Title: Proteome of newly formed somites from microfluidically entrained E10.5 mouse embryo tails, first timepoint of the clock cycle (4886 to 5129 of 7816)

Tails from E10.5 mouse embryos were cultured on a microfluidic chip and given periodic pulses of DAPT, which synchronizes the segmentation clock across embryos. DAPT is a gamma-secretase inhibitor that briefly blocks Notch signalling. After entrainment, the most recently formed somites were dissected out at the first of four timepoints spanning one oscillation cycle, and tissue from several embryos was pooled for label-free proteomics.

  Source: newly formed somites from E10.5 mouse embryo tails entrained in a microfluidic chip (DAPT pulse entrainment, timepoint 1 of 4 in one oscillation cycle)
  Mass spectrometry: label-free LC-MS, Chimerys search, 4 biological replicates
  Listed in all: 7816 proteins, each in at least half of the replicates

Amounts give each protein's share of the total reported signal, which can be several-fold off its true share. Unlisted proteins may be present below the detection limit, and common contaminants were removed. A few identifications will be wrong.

rank	gene_name	protein_name	share (ppm)	seen_in
4886	Ift122	Intraflagellar transport protein 122 homolog	7.4	4/4
4887	Syk	Tyrosine-protein kinase SYK	7.4	4/4
4888	Ncs1	Neuronal calcium sensor 1	7.4	4/4
4889	Lrrc20	Leucine-rich repeat-containing protein 20	7.4	4/4
4890	Olfml3	Olfactomedin-like protein 3	7.4	4/4
4891	Gnao1	Guanine nucleotide-binding protein G(o) subunit alpha	7.4	4/4
4892	Rnf216	E3 ubiquitin-protein ligase RNF216	7.4	4/4
4893	Senp6	Sentrin-specific protease 6	7.4	4/4
4894	Akap1	A-kinase anchor protein 1, mitochondrial	7.4	4/4
4895	Mrpl30	Large ribosomal subunit protein uL30m	7.3	4/4
4896	Ankrd52	Serine/threonine-protein phosphatase 6 regulatory ankyrin repeat subunit C	7.3	4/4
4897	Emx2	Homeobox protein EMX2	7.3	4/4
4898	Mtcl3	Microtubule cross-linking factor 3	7.3	4/4
4899	Lamtor5	Ragulator complex protein LAMTOR5	7.3	4/4
4900	Kdm2b	Lysine-specific demethylase 2B	7.3	4/4
4901	Vma22	Vacuolar ATPase assembly protein VMA22	7.3	4/4
4902	Inpp1	Inositol polyphosphate 1-phosphatase	7.3	4/4
4903	Bbs2	BBSome complex member BBS2	7.3	4/4
4904	Fbxo21	F-box only protein 21	7.3	4/4
4905	Msantd2	Myb/SANT-like DNA-binding domain-containing protein 2	7.3	4/4
4906	Mtmr12	Myotubularin-related protein 12	7.3	4/4
4907	Ift81	Intraflagellar transport protein 81 homolog	7.3	4/4
4908	Fam210a	Protein FAM210A	7.3	4/4
4909	Pinx1	PIN2/TERF1-interacting telomerase inhibitor 1	7.3	4/4
4910	Q9D7E4	UPF0449 protein C19orf25 homolog	7.3	4/4
4911	Nol12	Nucleolar protein 12	7.2	4/4
4912	Apoh	Beta-2-glycoprotein 1	7.2	4/4
4913	Tmeff1	Tomoregulin-1	7.2	4/4
4914	Mex3b	RNA-binding protein MEX3B	7.2	4/4
4915	Slc1a4	Amino acid transporter	7.2	4/4
4916	Bub1	Mitotic checkpoint serine/threonine-protein kinase BUB1	7.2	4/4
4917	Engase	Cytosolic endo-beta-N-acetylglucosaminidase	7.2	4/4
4918	Taf2	TAF2 RNA polymerase II, TATA box binding protein (TBP)-associated factor	7.2	4/4
4919	Spdl1	Protein Spindly	7.2	4/4
4920	Med25	Mediator of RNA polymerase II transcription subunit 25	7.2	4/4
4921	Lemd2	LEM domain-containing protein 2	7.2	4/4
4922	Myadm	Myadm protein	7.2	4/4
4923	Heatr6	HEAT repeat-containing protein 6	7.2	4/4
4924	Bod1	Biorientation of chromosomes in cell division protein 1	7.1	4/4
4925	Cxcl14	C-X-C motif chemokine 14	7.1	4/4
4926	Msrb3	Methionine-R-sulfoxide reductase B3, mitochondrial	7.1	4/4
4927	Hras	GTPase HRas	7.1	4/4
4928	Llgl2	Lethal(2) giant larvae protein homolog 2	7.1	4/4
4929	Trub1	Pseudouridylate synthase TRUB1	7.1	4/4
4930	Tp63	Tumor protein 63	7.1	4/4
4931	Mbip	MAP3K12-binding inhibitory protein 1	7.1	4/4
4932	Pus3	tRNA pseudouridine(38/39) synthase	7.1	4/4
4933	Inip	SOSS complex subunit C	7.1	4/4
4934	Ckap2l	Cytoskeleton-associated protein 2-like	7.1	4/4
4935	Gle1	mRNA export factor GLE1	7.1	4/4
4936	Acsl5	Putative uncharacterized protein	7.1	4/4
4937	Palm3	Paralemmin-3	7.1	4/4
4938	Ift27	Intraflagellar transport protein 27 homolog	7.1	4/4
4939	Coq6	Ubiquinone biosynthesis monooxygenase COQ6, mitochondrial	7.1	4/4
4940	Ank1	Ankyrin-1	7.1	4/4
4941	Tcf4	Transcription factor 4	7.1	4/4
4942	Orc6	Origin recognition complex subunit 6	7.1	4/4
4943	Aven	Cell death regulator Aven	7.1	4/4
4944	Ptp4a1	protein-tyrosine-phosphatase	7.1	4/4
4945	Mettl14	N(6)-adenosine-methyltransferase non-catalytic subunit METTL14	7	4/4
4946	Ssna1	Microtubule nucleation factor SSNA1	7	4/4
4947	Taf12	Transcription initiation factor TFIID subunit 12	7	4/4
4948	Tmem263	Transmembrane protein 263	7	4/4
4949	Eaf1	ELL-associated factor 1	7	4/4
4950	Pdpk1	3-phosphoinositide-dependent protein kinase 1	7	4/4
4951	Trim26	Tripartite motif-containing protein 26	7	4/4
4952	Pi4k2a	Phosphatidylinositol 4-kinase type 2-alpha	7	4/4
4953	Ccdc97	Coiled-coil domain-containing protein 97	7	4/4
4954	Dnm1	Dynamin-1	7	4/4
4955	Spacdr	Putative uncharacterized protein	7	4/4
4956	Pax3	Putative uncharacterized protein	7	4/4
4957	Mavs	Mitochondrial antiviral-signaling protein	7	4/4
4958	USF1	USF1 protein	7	4/4
4959	Pdrg1	Putative uncharacterized protein	7	4/4
4960	Cenpu	Myeloid leukemia factor 1 interacting protein	7	4/4
4961	Wdr47	WD repeat-containing protein 47	7	4/4
4962	Ly75	Lymphocyte antigen 75	7	4/4
4963	Rchy1	RING finger and CHY zinc finger domain-containing protein 1	7	4/4
4964	Fbxo38	F-box only protein 38	7	4/4
4965	Cfap36	Cilia- and flagella-associated protein 36	7	4/4
4966	Caskin2	Caskin-2	7	4/4
4967	Eps15	Epidermal growth factor receptor substrate 15	7	4/4
4968	Cd276	CD276 antigen	7	4/4
4969	Clcc1	Chloride channel CLIC-like 1, isoform CRA_a	7	4/4
4970	Ttc21b	Tetratricopeptide repeat protein 21B	7	4/4
4971	Dennd6a	Protein DENND6A	7	4/4
4972	Slc35b2	Putative uncharacterized protein	7	4/4
4973	Slc30a7	Zinc transporter 7	7	4/4
4974	Oxr1	Oxidation resistance protein 1	7	4/4
4975	Ehbp1	EH domain-binding protein 1	7	4/4
4976	Ttr	Transthyretin	7	4/4
4977	Otud7b	OTU domain-containing protein 7B	7	4/4
4978	Paat	ATPase PAAT	7	4/4
4979	Hoxb9	Homeobox protein Hox-B9	7	4/4
4980	Fer	Tyrosine-protein kinase Fer	7	4/4
4981	Dnttip1	Deoxynucleotidyltransferase terminal-interacting protein 1	6.9	4/4
4982	Vps72	Vacuolar protein sorting-associated protein 72 homolog	6.9	4/4
4983	Tnrc6b	Trinucleotide repeat-containing gene 6B protein	6.9	4/4
4984	Tyw3	tRNA-yW synthesizing protein 3 homolog (S. cerevisiae)	6.9	4/4
4985	Pole3	DNA polymerase epsilon subunit 3	6.9	4/4
4986	Sufu	Suppressor of fused homolog	6.9	4/4
4987	Dll1	Delta-like protein 1	6.9	4/4
4988	Naaa	Putative uncharacterized protein	6.9	4/4
4989	Pter	N-acetyltaurine hydrolase	6.9	4/4
4990	Arhgap21	Rho GTPase-activating protein 21	6.9	4/4
4991	Stat5b	Signal transducer and activator of transcription 5B	6.9	4/4
4992	Camk2d	Calcium/calmodulin-dependent protein kinase type II subunit delta	6.9	4/4
4993	Rabac1	Prenylated Rab acceptor protein 1	6.9	4/4
4994	Abhd14a	Protein ABHD14A	6.8	4/4
4995	Plvap	Plasmalemma vesicle associated protein	6.8	4/4
4996	Rp9	Retinitis pigmentosa 9 protein	6.8	4/4
4997	Tbc1d5	Putative uncharacterized protein	6.8	4/4
4998	Jak1	Tyrosine-protein kinase	6.8	4/4
4999	Helb	DNA helicase B	6.8	4/4
5000	Rsbn1l	MCG120108, isoform CRA_a	6.8	4/4
5001	Znf865	Zinc finger protein 865	6.8	4/4
5002	Nt5c	5'(3')-deoxyribonucleotidase, cytosolic type	6.8	4/4
5003	Rsl24d1	Probable ribosome biogenesis protein RLP24	6.8	4/4
5004	Sirpa	Signal-regulatory protein alpha	6.8	4/4
5005	Tusc3	Dolichyl-diphosphooligosaccharide--protein glycosyltransferase subunit TUSC3	6.8	4/4
5006	Ago1	Protein argonaute-1	6.8	4/4
5007	Bsdc1	BSD domain-containing protein 1	6.8	4/4
5008	Cnnm3	Metal transporter CNNM3	6.8	4/4
5009	Washc4	WASH complex subunit 4	6.8	4/4
5010	Cdk8	Cyclin-dependent kinase 8	6.8	4/4
5011	Mrtfa	Myocardin-related transcription factor A	6.8	4/4
5012	Chka	Choline kinase alpha	6.8	4/4
5013	Rcsd1	CapZ-interacting protein	6.8	4/4
5014	Zfp799	Zinc finger protein 799	6.8	4/4
5015	Gorab	RAB6-interacting golgin	6.8	4/4
5016	Cers6	Ceramide synthase 6	6.8	4/4
5017	Epn2	Epsin-2	6.8	4/4
5018	Chid1	Chitinase domain-containing protein 1	6.8	4/4
5019	Scoc	Short coiled-coil protein	6.7	4/4
5020	Trappc5	Trafficking protein particle complex subunit 5	6.7	4/4
5021	Ecsit	Evolutionarily conserved-signaling intermediate in Toll pathway, mitochondrial	6.7	4/4
5022	Ung	Uracil-DNA glycosylase	6.7	4/4
5023	Pi4ka	Uncharacterized protein	6.7	4/4
5024	Gpatch4	G patch domain-containing protein 4	6.7	4/4
5025	Micos13	MICOS complex subunit MIC13	6.7	4/4
5026	Sting1	Stimulator of interferon genes protein	6.7	4/4
5027	Prpf40b	PRP40 pre-mRNA processing factor 40 homolog B (Yeast)	6.7	4/4
5028	Zfyve1	Putative uncharacterized protein	6.7	4/4
5029	Sec61a2	Protein transport protein Sec61 subunit alpha isoform 2	6.7	4/4
5030	Mtcl1	Microtubule cross-linking factor 1	6.7	4/4
5031	Ophn1	Putative uncharacterized protein	6.7	4/4
5032	Sp4	Transcription factor Sp4	6.7	4/4
5033	Utp23	rRNA-processing protein UTP23 homolog	6.7	4/4
5034	Bap1	Ubiquitin carboxyl-terminal hydrolase BAP1	6.7	4/4
5035	Foxp4	Forkhead box protein P4	6.7	4/4
5036	Dgkz	Diacylglycerol kinase	6.7	4/4
5037	Fem1b	Protein fem-1 homolog B	6.7	4/4
5038	Ndufaf3	NADH dehydrogenase [ubiquinone] 1 alpha subcomplex assembly factor 3	6.7	4/4
5039	Camsap2	Calmodulin-regulated spectrin-associated protein 2	6.7	4/4
5040	Tspyl1	Testis-specific Y-encoded-like protein 1	6.6	4/4
5041	Tubgcp4	Gamma-tubulin complex component	6.6	4/4
5042	Reep4	Receptor expression-enhancing protein 4	6.6	4/4
5043	Polr2m	DNA-directed RNA polymerase II subunit GRINL1A	6.6	4/4
5044	Q5EBG8	Uncharacterized protein C1orf50 homolog	6.6	4/4
5045	Trp53i11	Tumor protein p53-inducible protein 11	6.6	4/4
5046	Celsr1	Cadherin EGF LAG seven-pass G-type receptor 1	6.6	4/4
5047	Tbp	TATA box binding protein, isoform CRA_a	6.6	4/4
5048	Commd4	COMM domain-containing protein 4	6.6	4/4
5049	Mpnd	MPN domain-containing protein	6.6	4/4
5050	Islr	Immunoglobulin superfamily containing leucine-rich repeat protein	6.6	4/4
5051	Hmbox1	Homeobox-containing protein 1	6.6	4/4
5052	Tbl1xr1	F-box-like/WD repeat-containing protein TBL1XR1	6.6	4/4
5053	Tbx6	T-box transcription factor TBX6	6.6	3/4
5054	Dock5	Dedicator of cytokinesis protein 5	6.6	4/4
5055	Mrpl50	Large ribosomal subunit protein mL50	6.6	4/4
5056	Bcs1l	Mitochondrial chaperone BCS1	6.6	4/4
5057	Fancl	E3 ubiquitin-protein ligase FANCL	6.6	4/4
5058	Bcl2l11	Bcl-2-like protein 11	6.6	4/4
5059	Sts	Steryl-sulfatase	6.6	4/4
5060	Atxn3	Ataxin 3	6.6	4/4
5061	Eya3	Eyes absent homolog	6.6	4/4
5062	Zfp444	Zinc finger protein 444	6.6	4/4
5063	Trim41	E3 ubiquitin-protein ligase TRIM41	6.6	4/4
5064	Foxk2	Forkhead box protein K2	6.6	4/4
5065	Vps26c	Vacuolar protein sorting-associated protein 26C	6.6	4/4
5066	Bard1	BRCA1-associated RING domain protein 1	6.5	4/4
5067	Ppp2r3a	3222402P14Rik protein	6.5	4/4
5068	Shroom3	Protein Shroom3	6.5	4/4
5069	Pex5	Peroxisomal targeting signal 1 receptor	6.5	4/4
5070	Mrm3	rRNA methyltransferase 3, mitochondrial	6.5	4/4
5071	Ubtd2	Ubiquitin domain-containing protein 2	6.5	4/4
5072	Septin5	Septin-5	6.5	4/4
5073	Stab1	Stabilin-1	6.5	4/4
5074	Ap1g2	AP-1 complex subunit gamma-like 2	6.5	4/4
5075	Prkd2	Serine/threonine-protein kinase D2	6.5	4/4
5076	Brap	BRCA1-associated protein	6.5	4/4
5077	Coq5	2-methoxy-6-polyprenyl-1,4-benzoquinol methylase, mitochondrial	6.5	4/4
5078	Mtss1	MKIAA0429 protein	6.5	4/4
5079	Samd4b	Protein Smaug homolog 2	6.5	4/4
5080	Agl	Amylo-1,6-glucosidase, 4-alpha-glucanotransferase	6.5	4/4
5081	Rer1	Protein RER1	6.4	4/4
5082	Mtpap	Poly(A) RNA polymerase, mitochondrial	6.4	4/4
5083	Extl2	Putative uncharacterized protein	6.4	4/4
5084	Chd9	Chromodomain-helicase-DNA-binding protein 9	6.4	4/4
5085	Pkp4	Plakophilin-4	6.4	4/4
5086	Atp6ap1	MFLJ00383 protein	6.4	4/4
5087	Zfx	Zinc finger X-chromosomal protein	6.4	4/4
5088	Sgo1	Shugoshin 1	6.4	4/4
5089	Stambp	Putative uncharacterized protein	6.4	4/4
5090	Mtmr3	Myotubularin-related protein 3	6.4	4/4
5091	Alkbh7	Alpha-ketoglutarate-dependent dioxygenase alkB homolog 7, mitochondrial	6.4	4/4
5092	Q80WR5	UPF0688 protein C1orf174 homolog	6.4	4/4
5093	Coq3	Ubiquinone biosynthesis O-methyltransferase, mitochondrial	6.4	4/4
5094	Plpp3	Phospholipid phosphatase 3	6.4	4/4
5095	Tagln3	Transgelin-3	6.4	4/4
5096	Inpp5b	Type II inositol 1,4,5-trisphosphate 5-phosphatase	6.4	4/4
5097	Pir	Pirin	6.4	4/4
5098	Reck	Reck protein	6.4	4/4
5099	Irgq	Immunity-related GTPase family Q protein	6.4	4/4
5100	Bcl2l1	Bcl-x-gamma	6.4	4/4
5101	Creld1	Protein disulfide isomerase Creld1	6.3	4/4
5102	Tcf7l1	Transcription factor 3	6.3	4/4
5103	Cox6a1	Cytochrome c oxidase subunit 6A, mitochondrial	6.3	3/4
5104	Carmil1	F-actin-uncapping protein LRRC16A	6.3	4/4
5105	Ciao2a	Cytosolic iron-sulfur assembly component 2A	6.3	4/4
5106	Cdc20	Cell division cycle protein 20 homolog	6.3	4/4
5107	Kctd3	BTB/POZ domain-containing protein KCTD3	6.3	4/4
5108	Ufsp2	Ufm1-specific protease 2	6.3	4/4
5109	Rel	Proto-oncogene c-Rel	6.3	4/4
5110	Polr3k	DNA-directed RNA polymerase III subunit RPC10	6.3	4/4
5111	Med10	Mediator of RNA polymerase II transcription subunit 10	6.3	4/4
5112	Znf668	Zinc finger protein 668	6.3	4/4
5113	Ccdc186	Coiled-coil domain-containing protein 186	6.3	4/4
5114	Dym	Dymeclin	6.3	4/4
5115	Snf8	Vacuolar-sorting protein SNF8	6.3	4/4
5116	Psrc1	Proline/serine-rich coiled-coil protein 1	6.2	4/4
5117	Commd1	COMM domain containing 1	6.2	4/4
5118	Ncoa6	Nuclear receptor coactivator 6	6.2	4/4
5119	Noa1	Nitric oxide-associated protein 1	6.2	4/4
5120	Ak6	Adenylate kinase isoenzyme 6	6.2	4/4
5121	Ptov1	Prostate tumor-overexpressed gene 1 protein homolog	6.2	4/4
5122	Cox15	Heme A synthase COX15	6.2	4/4
5123	Sorbs3	Vinexin	6.2	4/4
5124	Kmt5c	Histone-lysine N-methyltransferase KMT5C	6.2	4/4
5125	1700009N14Rik	GTP-binding nuclear protein Ran	6.2	4/4
5126	Dipk2a	Divergent protein kinase domain 2A	6.2	4/4
5127	Recql	RecQ protein-like	6.2	4/4
5128	Mcm10	Protein MCM10 homolog	6.2	4/4
5129	Ctif	CBP80/20-dependent translation initiation factor	6.2	4/4